**mrcB (Penicillin-binding protein 1B) in Escherichia coli**

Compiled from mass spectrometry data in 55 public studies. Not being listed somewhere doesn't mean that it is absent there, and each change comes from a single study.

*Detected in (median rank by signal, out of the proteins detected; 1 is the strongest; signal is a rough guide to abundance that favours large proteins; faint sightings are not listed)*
  cultured cells (Escherichia coli with Escherichia virus T7)  rank 630 of 2700 (1 study)
  cultured cells  rank 730 of 1900 (45 studies, middle half 540 to 1000)
  cultured cells (Escherichia coli with Piromyces finnis)  rank 730 of 1600 (1 study)
  biofilm  rank 1100 of 2100 (2 studies, 940 to 1200)
  cultured cells (Escherichia coli with Escherichia phage hildybeyeler)  rank 1500 of 2400 (1 study)

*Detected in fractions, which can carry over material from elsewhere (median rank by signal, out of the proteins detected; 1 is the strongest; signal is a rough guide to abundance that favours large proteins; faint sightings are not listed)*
  cultured cells, membrane vesicles, gradient fraction 5  rank 42 of 2000 (1 study)
  cultured cells, membrane vesicles, gradient fraction 6  rank 48 of 2000 (1 study)
  cultured cells, membrane vesicles, gradient fraction 4  rank 49 of 2000 (1 study)
  cultured cells, membrane vesicles, gradient fraction 7  rank 60 of 2000 (1 study)
  cultured cells, membrane vesicles, gradient fraction 3  rank 59 of 1600 (1 study)
  cultured cells, membranes  rank 70 of 2000 (1 study)
  cultured cells, membrane vesicles, gradient fraction 11  rank 77 of 1900 (1 study)
  cultured cells, membrane vesicles, gradient fraction 8  rank 120 of 2000 (1 study)
  cultured cells, membrane vesicles  rank 120 of 1500 (1 study)
  cultured cells, Tris/SDS-soluble fraction  rank 120 of 650 (1 study)
  cultured cells, insoluble fraction  rank 520 of 2100 (1 study)
  cultured cells, protein aggregates  rank 560 of 2400 (1 study)

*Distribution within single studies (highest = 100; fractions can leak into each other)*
  fractions of cultured cells: membrane vesicles, gradient fraction 4 100, membrane vesicles, gradient fraction 5 87, membrane vesicles, gradient fraction 3 80, membrane vesicles, gradient fraction 6 72, down to membrane vesicles 43
  fractions of cultured cells: Tris/SDS-soluble fraction 100, Tris/Triton X-100-soluble fraction 7

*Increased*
  TMN vs water control [biofilms of Escherichia coli strain Ec223]: 1.5× (n=4)
  90 min outgrowth vs stationary phase (0 min) [Escherichia coli K-12 cells growing in LB]: 3.1× (n=2)
  evolved K4Me1 vs K4e parental strain, during mevalonate production [engineered formatotrophic Escherichia coli K4 strains carrying the mevalonate pathway plasmid]: 1.6× (n=4)
  EPEC-0 infection (2 h) vs uninfected [human SNU-C5 colorectal cancer cells]: 6.8× (n=2)
  EPEC-1 infection (2 h) vs uninfected [human SNU-C5 colorectal cancer cells]: 32× (n=2)
  EPEC-2 infection (2 h) vs uninfected [human SNU-C5 colorectal cancer cells]: 29× (n=2)
  EPEC-1 TirAA infection (2 h) vs uninfected [human SNU-C5 colorectal cancer cells]: 41× (n=2)

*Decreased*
  combined ettA, uup, yheS and ybiT deletion vs wild type [Escherichia coli BW25113 total proteome]: 1.9× (n=2)

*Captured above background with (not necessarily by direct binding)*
  PpiD-SPA pull-down vs control pull-down [anti-FLAG pull-downs of peptidisc-reconstituted membrane proteome from Escherichia coli K-12 cells]: 11× (n=6)
  SecY-SPA pull-down vs control pull-down [anti-FLAG pull-downs of peptidisc-reconstituted membrane proteome from Escherichia coli K-12 cells]: 7.8× (n=3)
  PL5 probe enrichment vs DMSO [probe-labelled proteins enriched from live Escherichia coli K12 ΔpdxJ cells]: quantified only in PL5 (n=3)
  PL6 probe enrichment vs DMSO [probe-labelled proteins enriched from live Escherichia coli K12 ΔpdxJ cells]: quantified only in PL6 (n=3)
  PL8 probe enrichment vs DMSO [probe-labelled proteins enriched from live Escherichia coli K12 ΔpdxJ cells]: quantified only in PL8 (n=3)

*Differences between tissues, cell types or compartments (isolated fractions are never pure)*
  Tris/Triton X-100-soluble fraction vs Tris-soluble fraction [Escherichia coli K-12 MG1655 cells grown in LB to early stationary phase]: quantified only in Triton-soluble (n=3)
  Tris/SDS-soluble fraction vs Tris-soluble fraction [Escherichia coli K-12 MG1655 cells grown in LB to early stationary phase]: quantified only in SDS-soluble (n=3)